Title: Escherichia coli UPF0325 protein YaeH (yaeH)

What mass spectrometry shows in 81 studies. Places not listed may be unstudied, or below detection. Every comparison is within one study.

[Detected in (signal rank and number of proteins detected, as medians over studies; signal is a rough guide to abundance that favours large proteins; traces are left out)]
- biofilm | #160 of 2100 (2 studies, 120 to 200)
- cultured cells (Escherichia coli with Piromyces finnis) | #260 of 1600 (1 study)
- cultured cells (Escherichia coli with Escherichia phage hildybeyeler) | #320 of 2400 (1 study)
- adhered cells | #230 of 1000 (1 study)
- cultured cells | #360 of 1600 (68 studies, middle half 260 to 510)
- cultured cells (Escherichia coli with Escherichia virus T7) | #540 of 2700 (1 study)
- cultured cells (Escherichia coli with Eggerthella lenta) | #480 of 1300 (1 study)
- SNU-C5 cells (Homo sapiens with Escherichia coli) | #6000 of 9100 (1 study)

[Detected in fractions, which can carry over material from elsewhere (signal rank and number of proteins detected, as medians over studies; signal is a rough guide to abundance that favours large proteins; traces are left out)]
- cultured cells, membranes | #130 of 1300 (1 study)
- cultured cells, soluble high molecular weight fraction | #180 of 1800 (1 study)
- cultured cells, insoluble fraction | #260 of 1900 (3 studies, 190 to 410)
- colony biofilm, outer membrane and extracellular matrix | #180 of 610 (1 study)
- cultured cells, Tris-soluble fraction | #210 of 830 (1 study)
- cultured cells, protein aggregates | #400 of 2400 (1 study)
- cultured cells, soluble fraction | #510 of 2100 (1 study)
- cultured cells, membrane vesicles, gradient fraction 11 | #530 of 1900 (1 study)

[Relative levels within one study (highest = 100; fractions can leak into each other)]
- fractions of cultured cells: membrane vesicles, gradient fraction 2 100, membrane vesicles, gradient fraction 3 84, membrane vesicles, gradient fraction 11 75, membrane vesicles, gradient fraction 4 67, down to membrane vesicles, gradient fraction 6 44

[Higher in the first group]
- Escherichia coli K-12 DH5α cells grown in M9LB medium | early stationary phase vs exponential phase | 1.4x (n=3)
- soluble fraction of E. coli delta metC cells grown in minimal medium to stationary phase | Resc4 expression vs natural metC expression | 1.9x (n=3)
- human SNU-C5 colorectal cancer cells | EPEC-1 TirAA infection (2 h) vs uninfected | 87x (n=2)

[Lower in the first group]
- Escherichia coli MG1655 cells grown in LB | dnaKJ deletion vs wild type | 1.6x (n=2)
- Escherichia coli K-12 cells growing in LB | 90 min outgrowth vs stationary phase (0 min) | 5.7x (n=2)
- Escherichia coli K-12 MG1655 cells grown in Gutnick minimal medium and nitrogen-starved for 24 h | hfq deletion vs wild type | 1.8x (n=3)
- Escherichia coli BW25113 cells grown in M9 minimal medium | glucose plus casamino acids vs glucose only, wild type | 1.6x (n=3)
- Escherichia coli BW25113 cells grown in M9 minimal medium | glucose plus casamino acids vs glucose only, argR deletion | 1.7x (n=3)
- Escherichia coli cells grown in M9 minimal medium | glucose plus casamino acids vs glucose only, strain LY177 | 1.9x (n=3)

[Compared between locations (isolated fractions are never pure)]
- Escherichia coli cultured cells | outer membrane vesicles vs parent whole bacteria | 3x lower (n=3)